**P18526, Ig heavy chain V region 345 in Mus musculus**

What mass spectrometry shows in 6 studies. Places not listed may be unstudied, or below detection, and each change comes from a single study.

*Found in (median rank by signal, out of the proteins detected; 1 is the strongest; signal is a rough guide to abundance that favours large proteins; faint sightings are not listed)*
brown adipose tissue: no. 3000 of 4700 (1 study)

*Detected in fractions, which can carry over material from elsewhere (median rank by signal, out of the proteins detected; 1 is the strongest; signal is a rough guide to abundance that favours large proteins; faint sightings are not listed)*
blood serum, depleted of abundant proteins: no. 120 of 570 (1 study)
blood plasma, extracellular vesicles: no. 220 of 1200 (2 studies, 150 to 290)

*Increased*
imiquimod with vehicle gel vs vehicle gel only, in back skin of adult mice: 7.3x (n=6)

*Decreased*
Pkp2 conditional knockout vs control, in right ventricle of mice: 1.4x (n=5)